## Structural maintenance of chromosomes protein (SMC4) in Bos taurus

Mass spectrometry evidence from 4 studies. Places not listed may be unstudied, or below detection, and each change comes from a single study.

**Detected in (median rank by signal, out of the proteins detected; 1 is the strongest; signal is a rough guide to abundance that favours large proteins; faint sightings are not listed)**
- MDBK cells  #220 of 3100 (1 study)
- MDBK cells (Bos taurus with Caprine alphaherpesvirus 1)  #220 of 3100 (1 study)
- blastocyst  #660 of 2200 (2 studies, 410 to 920)
- myoblasts  #1200 of 4800 (1 study)
- 4-6 cell embryo  #940 of 1600 (1 study)

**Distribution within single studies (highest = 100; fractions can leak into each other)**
- blastocyst 100, 4-6 cell embryo 22, 8-12 cell embryo 16

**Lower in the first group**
- primary bovine myoblast lines derived from skeletal muscle and expanded in culture; conventional differentiation medium vs undifferentiated myoblasts in myoblast medium: 3.6× (n=2)